== DPP3 – Dipeptidyl peptidase 3 in Macaca fascicularis [A0A7N9C8Y6] ==

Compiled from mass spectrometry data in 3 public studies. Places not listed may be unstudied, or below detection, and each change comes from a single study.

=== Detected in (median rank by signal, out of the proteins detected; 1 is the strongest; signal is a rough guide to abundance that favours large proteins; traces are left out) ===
- spinal cord	no. 750 of 5200 (1 study)
- liver	no. 1200 of 4300 (1 study)
- cerebral cortex	no. 1700 of 5300 (1 study)
- sperm	no. 950 of 1500 (1 study)